BCAS0724 peptide-methionine (R)-S-oxide reductase, Burkholderia cenocepacia

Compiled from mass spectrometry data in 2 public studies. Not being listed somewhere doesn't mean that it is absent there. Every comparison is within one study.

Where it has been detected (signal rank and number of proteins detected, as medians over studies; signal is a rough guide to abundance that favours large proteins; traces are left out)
cultured cells  rank 1600 of 3200 (2 studies, 1400 to 1800)

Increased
pglL deletion vs wild type [Burkholderia cenocepacia K56-2 whole cells grown in LB]: 2.2-fold (n=5)
OGC deletion vs wild type [Burkholderia cenocepacia K56-2 whole cells grown in LB]: 2-fold (n=5)
pglL and OGC double deletion vs wild type [Burkholderia cenocepacia K56-2 whole cells grown in LB]: 2.4-fold (n=5)